Ctbs – Di-N-acetylchitobiase, Rattus norvegicus

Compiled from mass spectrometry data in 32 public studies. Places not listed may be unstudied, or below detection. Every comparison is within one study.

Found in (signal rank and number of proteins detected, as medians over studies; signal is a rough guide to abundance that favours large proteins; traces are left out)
• bone marrow mesenchymal stromal cells | no. 890 of 7300 (1 study)
• intestinal fluid | no. 230 of 480 (1 study)
• urine | no. 480 of 1900 (1 study)
• NR8383 cells | no. 680 of 3700 (2 studies, 540 to 830)
• NR8383 macrophages | no. 440 of 1300 (1 study)
• INS-1 cells | no. 1600 of 5000 (1 study)
• kidney | no. 2000 of 7300 (3 studies, 1900 to 3500)
• INS-1E cells | no. 2600 of 10000 (1 study)
• cardiomyocyte-neuron co-culture | no. 1400 of 2500 (1 study)
• atrial cardiomyocytes | no. 1900 of 4400 (1 study)
• kidney tubules | no. 2400 of 5900 (1 study)
• liver | no. 1900 of 3400 (11 studies, middle half 1700 to 2000)
• cardiomyocytes | no. 2300 of 4700 (2 studies, 1900 to 2700)
• INS-1 832/13 cells | no. 2200 of 3200 (1 study)
• glomerulus | no. 3100 of 6200 (1 study)
• heart | no. 3500 of 6500 (2 studies, 3200 to 3700)
• neurointermediate lobe of pituitary | no. 3700 of 7400 (2 studies, 3200 to 4200)
• frontal cortex | no. 4200 of 6700 (1 study)

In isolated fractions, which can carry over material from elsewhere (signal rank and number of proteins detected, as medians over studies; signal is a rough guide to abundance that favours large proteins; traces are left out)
• INS-1E cells, membranes | no. 1700 of 9300 (1 study)

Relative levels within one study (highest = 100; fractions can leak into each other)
• fractions of INS-1E cells: membranes 100, whole 62, nucleus 13, cytoplasm 5

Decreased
• angiotumoroid (tumor cells plus microvascular fragments) vs microvascular fragment spheroid — angiotumoroids of primary rat breast tumor cells co-cultured with adipose-derived microvascular fragments in low-attachment culture vs spheroids of rat adipose-derived microvascular fragments grown in low-attachment culture — 1.6x (n=4)
• 7-day myotubes vs undifferentiated myoblasts — membrane-enriched fraction of rat L6 myoblast cell line differentiated into myotubes — 1.3x (n=3)

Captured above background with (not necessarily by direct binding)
• UV crosslinking vs no UV, after pacSph labelling — streptavidin pull-downs of pacSph-labelled sphingolipid-protein complexes from Sgpl1-knockout rat Ins1E cells — 13x (n=4, technical repeats)

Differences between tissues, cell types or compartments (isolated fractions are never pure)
• cytoplasm vs total lysate — Rattus norvegicus INS-1E cells — 14x lower (n=3)
• nucleus vs total lysate — Rattus norvegicus INS-1E cells — 5.2x lower (n=3)